## rpsD Small ribosomal subunit protein uS4 in Cupriavidus metallidurans

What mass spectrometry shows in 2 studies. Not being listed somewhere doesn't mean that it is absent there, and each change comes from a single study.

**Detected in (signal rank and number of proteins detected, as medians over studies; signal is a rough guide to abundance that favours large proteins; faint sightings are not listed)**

cultured cells	#100 of 1900 (2 studies, 80 to 120)

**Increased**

Cupriavidus metallidurans CH34 cells in mineral water; copper ions (3 days) vs untreated: 3.4× (n=3)
Cupriavidus metallidurans CH34 cells in mineral water; copper ions (4 days) vs untreated: 3.8× (n=3)